**Arabidopsis thaliana At1g60080 Ribosomal RNA-processing protein 43 [AT1G60080]**

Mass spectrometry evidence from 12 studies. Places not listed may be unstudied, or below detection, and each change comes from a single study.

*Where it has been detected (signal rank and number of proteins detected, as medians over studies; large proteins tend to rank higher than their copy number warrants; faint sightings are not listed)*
• cell suspension culture — #2000 of 4800 (1 study)
• cultured cells — #1700 of 3500 (3 studies, 1700 to 4300)
• root — #2900 of 6600 (3 studies, 2600 to 5000)
• seedling — #3800 of 6400 (2 studies, 3000 to 4600)
• whole plant — #4200 of 7700 (2 studies, 3400 to 5100)

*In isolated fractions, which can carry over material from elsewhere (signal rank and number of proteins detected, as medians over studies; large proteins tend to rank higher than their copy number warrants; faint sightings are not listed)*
• cell suspension culture, soluble fraction — #1700 of 6000 (1 study)

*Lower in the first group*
• Arabidopsis thaliana plants; carbon starvation vs control with carbon, in atg5 knockout: 1.7-fold (n=4)
• Arabidopsis thaliana plants; nitrogen starvation vs control with nitrogen, in atg7 knockout: 1.7-fold (n=4)
• Arabidopsis thaliana plants; nitrogen starvation vs control with nitrogen, in atg8 nine-gene mutant: 2.8-fold (n=4)